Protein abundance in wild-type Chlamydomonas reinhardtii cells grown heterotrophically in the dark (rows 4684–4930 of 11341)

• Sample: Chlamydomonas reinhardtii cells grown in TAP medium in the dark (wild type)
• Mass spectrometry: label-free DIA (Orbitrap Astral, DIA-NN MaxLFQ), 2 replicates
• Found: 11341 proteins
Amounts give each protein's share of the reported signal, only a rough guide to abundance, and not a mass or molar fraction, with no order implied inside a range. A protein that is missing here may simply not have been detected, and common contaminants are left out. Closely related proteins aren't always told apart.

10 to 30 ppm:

| Gene | Description |
| --- | --- |
| CHLRE_01g003200v5 | D-xylose 1-dehydrogenase (NADP(+), D-xylono-1,5-lactone-forming) |
| CHLRE_01g005500v5 | SPX domain-containing protein |
| CHLRE_01g011400v5 | Uncharacterized protein |
| CHLRE_01g017650v5 | Uncharacterized protein |
| CHLRE_01g019000v5 | Putative gamma-glutamylcyclotransferase |
| CHLRE_01g019500v5 | Uncharacterized protein |
| CHLRE_01g023773v5 | FHA domain-containing protein |
| CHLRE_01g025900v5 | RCC1-like domain-containing protein |
| CHLRE_01g031300v5 | Protein kinase domain-containing protein |
| CHLRE_01g032450v5 | Golgi apparatus protein 1 |
| CHLRE_01g039400v5 | AB hydrolase-1 domain-containing protein |
| CHLRE_01g040100v5 | R3H-associated N-terminal domain-containing protein |
| CHLRE_01g043400v5 | Uncharacterized protein |
| CHLRE_01g050000v5 | EXPERA domain-containing protein |
| CHLRE_02g077200v5 | Uncharacterized protein |
| CHLRE_02g086650v5 | Structural maintenance of chromosomes protein |
| CHLRE_02g095074v5 | Uncharacterized protein |
| CHLRE_02g095800v5 | Transcription initiation factor TFIID component TAF4 C-terminal domain-containing protein |
| CHLRE_02g097800v5 | ABC transporter, multidrug resistance associated protein |
| CHLRE_02g101500v5 | Magnesium transporter |
| CHLRE_02g104550v5 | Uncharacterized protein |
| CHLRE_02g107400v5 | Uncharacterized protein |
| CHLRE_02g112750v5 | SBP-type domain-containing protein |
| CHLRE_02g117250v5 | Glycoside hydrolase family 42 N-terminal domain-containing protein |
| CHLRE_02g119350v5 | tRNA (guanine(9)-N(1))-methyltransferase |
| CHLRE_02g141900v5 | GOLD domain-containing protein |
| CHLRE_02g143400v5 | Phosphodiesterase |
| CHLRE_02g145600v5 | Uncharacterized protein |
| CHLRE_02g146000v5 | Uncharacterized protein |
| CHLRE_03g143927v5 | Uncharacterized protein |
| CHLRE_03g144907v5 | Myb-like domain-containing protein |
| CHLRE_03g146267v5 | C3H1-type domain-containing protein |
| CHLRE_03g146467v5 | Trafficking protein particle complex subunit |
| CHLRE_03g146627v5 | GS catalytic domain-containing protein |
| CHLRE_03g150050v5 | Phosphatidic acid phosphatase type 2/haloperoxidase domain-containing protein |
| CHLRE_03g151650v5 | Uncharacterized protein |
| CHLRE_03g154150v5 | Uncharacterized protein |
| CHLRE_03g154500v5 | Vacuolar fusion protein MON1 homolog |
| CHLRE_03g163500v5 | Uncharacterized protein |
| CHLRE_03g164250v5 | Protein kinase domain-containing protein |
| CHLRE_03g165950v5 | Uncharacterized protein |
| CHLRE_03g171300v5 | L-lactate oxidase |
| CHLRE_03g173800v5 | pyridoxal kinase |
| CHLRE_03g176800v5 | Folylpolyglutamate synthase |
| CHLRE_03g177600v5 | FAD-binding PCMH-type domain-containing protein |
| CHLRE_03g182300v5 | Phosphoglycerate mutase-like protein |
| CHLRE_03g187000v5 | TATA element modulatory factor 1 TATA binding domain-containing protein |
| CHLRE_03g188450v5 | DUF7886 domain-containing protein |
| CHLRE_03g193000v5 | Uncharacterized protein |
| CHLRE_03g193550v5 | Uncharacterized protein |
| CHLRE_03g197550v5 | Uncharacterized protein |
| CHLRE_03g200095v5 | Uncharacterized protein |
| CHLRE_03g203730v5 | Protease Do-like PDZ domain-containing protein |
| CHLRE_03g205697v5 | Uncharacterized protein |
| CHLRE_03g205950v5 | Protein kinase domain-containing protein |
| CHLRE_03g211073v5 | protein-serine/threonine phosphatase |
| CHLRE_03g211409v5 | Uncharacterized protein |
| CHLRE_03g212753v5 | Uncharacterized protein |
| CHLRE_04g212500v5 | DUF1995 domain-containing protein |
| CHLRE_04g215750v5 | Uncharacterized protein |
| CHLRE_04g217913v5 | Mitochondrial carrier protein |
| CHLRE_04g217949v5 | EF-hand domain-containing protein |
| CHLRE_04g220300v5 | Uncharacterized protein |
| CHLRE_04g224150v5 | glycerol kinase |
| CHLRE_04g225750v5 | IMP-specific 5'-nucleotidase 1 |
| CHLRE_04g228650v5 | Uncharacterized protein |
| CHLRE_05g231000v5 | Uncharacterized protein |
| CHLRE_05g237050v5 | Uncharacterized protein |
| CHLRE_05g238100v5 | Protein kinase domain-containing protein |
| CHLRE_05g242950v5 | Mitochondrial ribosomal protein L22 |
| CHLRE_06g263150v5 | PPM-type phosphatase domain-containing protein |
| CHLRE_06g265850v5 | PDZ domain-containing protein |
| CHLRE_06g266450v5 | Protein kinase domain-containing protein |
| CHLRE_06g267900v5 | PRA1 family protein |
| CHLRE_06g278126v5 | Sphingomyelin phosphodiesterase 4 |
| CHLRE_06g278150v5 | Uncharacterized protein |
| CHLRE_06g278249v5 | Aminotransferase class I/classII large domain-containing protein |
| CHLRE_06g290000v5 | Cupin type-2 domain-containing protein |
| CHLRE_06g291400v5 | GHMP kinase N-terminal domain-containing protein |
| CHLRE_06g293900v5 | UBX domain-containing protein |
| CHLRE_06g306750v5 | EF-hand domain-containing protein |
| CHLRE_06g307650v5 | Glycoside-hydrolase family GH114 TIM-barrel domain-containing protein |
| CHLRE_06g310450v5 | General transcription factor TFIIB |
| CHLRE_07g313050v5 | Uncharacterized protein |
| CHLRE_07g313143v5 | Uncharacterized protein |
| CHLRE_07g316550v5 | Uncharacterized protein |
| CHLRE_07g323150v5 | Thioesterase domain-containing protein |
| CHLRE_07g324000v5 | Uncharacterized protein |
| CHLRE_07g327100v5 | Phosphatidic acid phosphatase type 2/haloperoxidase domain-containing protein |
| CHLRE_07g327850v5 | Uncharacterized protein |
| CHLRE_07g339600v5 | LysM domain-containing protein |
| CHLRE_07g344850v5 | Nudix hydrolase domain-containing protein |
| CHLRE_07g346950v5 | Uncharacterized protein |
| CHLRE_07g349100v5 | RNA helicase |
| CHLRE_07g352400v5 | Inositol polyphosphate-related phosphatase domain-containing protein |
| CHLRE_08g358546v5 | Uncharacterized protein |
| CHLRE_08g365950v5 | Serine aminopeptidase S33 domain-containing protein |
| CHLRE_08g369400v5 | Uncharacterized protein |
| CHLRE_08g370250v5 | Regulator of MON1-CCZ1 complex N-terminal domain-containing protein |
| CHLRE_08g371000v5 | Uncharacterized protein |
| CHLRE_08g372550v5 | cyclin-dependent kinase |
| CHLRE_08g379650v5 | Protein TIC 20 |
| CHLRE_08g381516v5 | Uncharacterized protein |
| CHLRE_09g386137v5 | Metal-independent alpha-mannosidase |
| CHLRE_09g387134v5 | Uncharacterized protein |
| CHLRE_09g387700v5 | Glycosyltransferase 2-like domain-containing protein |
| CHLRE_09g387750v5 | F-box domain-containing protein |
| CHLRE_09g388353v5 | Pherophorin domain-containing protein |
| CHLRE_09g389282v5 | Central apparatus associated protein C1a-32 |
| CHLRE_09g390949v5 | Uncharacterized protein |
| CHLRE_09g391100v5 | Uncharacterized protein |
| CHLRE_09g391838v5 | Fungal lipase-type domain-containing protein |
| CHLRE_09g394584v5 | Ribosomal RNA small subunit methyltransferase G |
| CHLRE_09g394800v5 | ADP/ATP translocase |
| CHLRE_09g395621v5 | Uncharacterized protein |
| CHLRE_09g396950v5 | Major facilitator superfamily (MFS) profile domain-containing protein |
| CHLRE_09g397400v5 | Protochlorophyllide reductase |
| CHLRE_09g401367v5 | BRISC and BRCA1-A complex member 2 |
| CHLRE_09g406416v5 | Uncharacterized protein |
| CHLRE_09g408000v5 | Uncharacterized protein |
| CHLRE_09g408600v5 | Extradiol ring-cleavage dioxygenase class III enzyme subunit B domain-containing protein |
| CHLRE_09g413050v5 | BZIP domain-containing protein |
| CHLRE_09g417250v5 | EGF-like domain-containing protein |
| CHLRE_10g418500v5 | Uncharacterized protein |
| CHLRE_10g424650v5 | Uncharacterized protein |
| CHLRE_10g426600v5 | Uncharacterized protein |
| CHLRE_10g435200v5 | Uncharacterized protein |
| CHLRE_10g438650v5 | adenylate kinase |
| CHLRE_10g454900v5 | PDEase domain-containing protein |
| CHLRE_10g455500v5 | Uncharacterized protein |
| CHLRE_10g456851v5 | tRNA (guanine(9)-N(1))-methyltransferase |
| CHLRE_10g459900v5 | Fe2OG dioxygenase domain-containing protein |
| CHLRE_10g461650v5 | Uncharacterized protein |
| CHLRE_10g466350v5 | Protein kinase domain-containing protein |
| CHLRE_11g467631v5 | Peptidase M14 domain-containing protein |
| CHLRE_11g467639v5 | Transcription factor 25 |
| CHLRE_11g467722v5 | Uncharacterized protein |
| CHLRE_11g467745v5 | Uncharacterized protein |
| CHLRE_12g484100v5 | DNA-directed RNA polymerases I and III subunit RPAC2 |
| CHLRE_12g485900v5 | Uncharacterized protein |
| CHLRE_12g496950v5 | Glutamine amidotransferase type-2 domain-containing protein |
| CHLRE_12g499750v5 | RRM domain-containing protein |
| CHLRE_12g500400v5 | Uncharacterized protein |
| CHLRE_12g501750v5 | Uncharacterized protein |
| CHLRE_12g506900v5 | tRNA pseudouridine(55) synthase |
| CHLRE_12g508300v5 | Uncharacterized protein |
| CHLRE_12g509150v5 | Enkurin domain-containing protein |
| CHLRE_12g509250v5 | Thioredoxin domain-containing protein |
| CHLRE_12g517350v5 | Zinc finger LSD1-type domain-containing protein |
| CHLRE_12g518200v5 | DnaJ homolog subfamily C member 10 |
| CHLRE_12g522150v5 | Uncharacterized protein |
| CHLRE_12g522800v5 | Uncharacterized protein |
| CHLRE_12g529800v5 | Flagellar associated protein |
| CHLRE_12g533150v5 | CHRD domain-containing protein |
| CHLRE_12g538400v5 | RNA polymerase III subunit C25 |
| CHLRE_12g538850v5 | EF-hand domain-containing protein |
| CHLRE_12g544600v5 | Uncharacterized protein |
| CHLRE_12g547150v5 | Uncharacterized protein |
| CHLRE_12g548200v5 | Glyoxysomal processing protease, glyoxysomal |
| CHLRE_12g550600v5 | Uncharacterized protein |
| CHLRE_12g551000v5 | Uncharacterized protein |
| CHLRE_12g551550v5 | ATP-dependent DNA helicase |
| CHLRE_12g555500v5 | Nicotinate-nucleotide--dimethylbenzimidazole phosphoribosyltransferase |
| CHLRE_13g563733v5 | mitogen-activated protein kinase kinase |
| CHLRE_13g570400v5 | ARMET C-terminal domain-containing protein |
| CHLRE_13g573550v5 | Uncharacterized protein |
| CHLRE_13g574800v5 | Cytochrome b5 heme-binding domain-containing protein |
| CHLRE_13g578900v5 | Haloacid dehalogenase-like hydrolase |
| CHLRE_13g579734v5 | Mannosyl-oligosaccharide glucosidase |
| CHLRE_13g585250v5 | BTB domain-containing protein |
| CHLRE_13g607500v5 | SAP domain-containing protein |
| CHLRE_14g608150v5 | Protein NO VEIN C-terminal domain-containing protein |
| CHLRE_14g609150v5 | Uncharacterized protein |
| CHLRE_14g609300v5 | Uncharacterized protein |
| CHLRE_14g611517v5 | GST C-terminal domain-containing protein |
| CHLRE_14g613700v5 | MYND-type domain-containing protein |
| CHLRE_14g614950v5 | Uncharacterized protein |
| CHLRE_14g623439v5 | Uncharacterized protein |
| CHLRE_14g624500v5 | Exoribonuclease phosphorolytic domain-containing protein |
| CHLRE_16g649800v5 | Pentacotripeptide-repeat region of PRORP domain-containing protein |
| CHLRE_16g653650v5 | Uncharacterized protein |
| CHLRE_16g655900v5 | Uncharacterized protein |
| CHLRE_16g658800v5 | C-type lectin domain-containing protein |
| CHLRE_16g661100v5 | non-specific serine/threonine protein kinase |
| CHLRE_16g661700v5 | DUF3456 domain-containing protein |
| CHLRE_16g663000v5 | Globin |
| CHLRE_16g665300v5 | Uncharacterized protein |
| CHLRE_16g670050v5 | Oxysterol binding protein |
| CHLRE_16g674350v5 | Uncharacterized protein |
| CHLRE_16g674515v5 | Uncharacterized protein |
| CHLRE_16g676200v5 | GB1/RHD3-type G domain-containing protein |
| CHLRE_16g682350v5 | RBR-type E3 ubiquitin transferase |
| CHLRE_16g683437v5 | ELYS-like domain-containing protein |
| CHLRE_16g688450v5 | Uncharacterized protein |
| CHLRE_16g688750v5 | RED-like N-terminal domain-containing protein |
| CHLRE_17g702550v5 | Transcription elongation factor 1 homolog |
| CHLRE_17g703250v5 | Sugar phosphate transporter domain-containing protein |
| CHLRE_17g708450v5 | Peptidase M11 gametolysin domain-containing protein |
| CHLRE_17g713000v5 | THUMP domain-containing protein |
| CHLRE_17g731001v5 | Uncharacterized protein |
| CHLRE_17g734250v5 | Protein kinase domain-containing protein |
| CHLRE_17g737200v5 | Uncharacterized protein |
| CHLRE_17g739250v5 | Protein kinase domain-containing protein |
| CHLRE_17g740900v5 | Uncharacterized protein |
| CHLRE_17g747197v5 | Arp2/3 complex 34 kDa subunit |
| CHLRE_18g749247v5 | TOG domain-containing protein |
| Cre03.g152850_4532.1.p |  |
| Cre05.g800572_4532.1.p |  |
| Cre06.g255450_4532.1.p |  |
| Cre06.g800733_4532.1.p |  |
| Cre07.g341300_4532.1.p |  |
| Cre08.g800935_4532.1.p |  |
| Cre08.g800940_4532.1.p |  |
| Cre10.g455850_4532.1.p |  |
| Cre15.g801727_4532.1.p |  |
| Cre16.g801886_4532.1.p |  |
| Cre16.g801921_4532.1.p |  |

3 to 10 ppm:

| Gene | Protein name |
| --- | --- |
| CHLRE_01g004250v5 | Dynein light chain Tctex1 |
| CHLRE_01g012600v5 | phosphoglucomutase (alpha-D-glucose-1,6-bisphosphate-dependent) |
| CHLRE_01g022600v5 | Sulfotransferase |
| CHLRE_01g024100v5 | LysM domain-containing protein |
| CHLRE_02g076400v5 | ESCRT-II complex subunit VPS25 |
| CHLRE_02g112400v5 | GH18 domain-containing protein |
| CHLRE_02g143547v5 | UBX domain-containing protein |
| CHLRE_02g144800v5 | amino-acid N-acetyltransferase |
| CHLRE_03g185100v5 | RING-type domain-containing protein |
| CHLRE_03g189450v5 | Nudix hydrolase domain-containing protein |
| CHLRE_03g196450v5 | Plus3 domain-containing protein |
| CHLRE_03g205700v5 | Uncharacterized protein |
| CHLRE_05g234641v5 | Uncharacterized protein |
| CHLRE_05g239500v5 | Uncharacterized protein |
| CHLRE_06g261026v5 | PDZ domain-containing protein |
| CHLRE_06g266383v5 | ATP-dependent RNA helicase DHX29-like UBA domain-containing protein |
| CHLRE_06g280300v5 | HECT-type E3 ubiquitin transferase |
| CHLRE_06g286400v5 | COX assembly mitochondrial protein |
| CHLRE_06g288850v5 | Plastid lipid-associated protein/fibrillin conserved domain-containing protein |
| CHLRE_07g315550v5 | Uncharacterized protein |
| CHLRE_07g347600v5 | DNA repair protein RecN |
| CHLRE_09g399589v5 | Proteasome assembly chaperone 2 |
| CHLRE_11g467561v5 | Uncharacterized protein |
| CHLRE_12g499000v5 | Coiled-coil domain-containing protein 86 |
| CHLRE_12g506851v5 | Uncharacterized protein |
| CHLRE_12g513100v5 | Uncharacterized protein |
| CHLRE_12g533750v5 | HECT-type E3 ubiquitin transferase |
| CHLRE_13g605000v5 | Protein kinase domain-containing protein |
| CHLRE_16g688526v5 | Protein kinase domain-containing protein |
| Cre12.g527800_4532.1.p |  |